Ednrb Endothelin receptor type B, Rattus norvegicus

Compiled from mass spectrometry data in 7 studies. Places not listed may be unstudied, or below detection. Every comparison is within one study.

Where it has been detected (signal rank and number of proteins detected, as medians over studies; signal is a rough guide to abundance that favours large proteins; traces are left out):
- spinal cord	rank 2300 of 6200 (3 studies, 2200 to 2700)
- lateral septum	rank 2000 of 3800 (1 study)
- glomerulus	rank 2600 of 6200 (1 study)
- kidney tubules	rank 4000 of 5900 (1 study)

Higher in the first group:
- hippocampus of 8.5-month-old male rats | NHE6 knockout vs wild type | 1.4-fold (n=7)
- primary cells from DMBA-induced mammary tumours of female Wistar rats, expanded in culture | 3D spheroid culture vs 2D monolayer culture | quantified only in 3D spheroid (n=5)

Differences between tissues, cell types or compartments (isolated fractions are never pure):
- Rattus norvegicus | tubules vs glomeruli, after ex vivo perifusion | 5.3-fold lower (n=3)